Oxygen sensor protein DosP (dosP), Escherichia coli

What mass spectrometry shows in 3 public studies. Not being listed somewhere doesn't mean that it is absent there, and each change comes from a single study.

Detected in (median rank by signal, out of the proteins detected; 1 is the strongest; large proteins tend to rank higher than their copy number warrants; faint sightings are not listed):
  biofilm — #890 of 2400 (1 study)

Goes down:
  Escherichia coli K-12 MG1655 cells grown in Gutnick minimal medium and nitrogen-starved for 24 h; hfq deletion vs wild type: 2.2× (n=3)
  Escherichia coli BW25113 cells grown in Mueller Hinton broth, stationary phase; tolC ybjP double deletion vs wild type, stationary phase: 1.5× (n=3)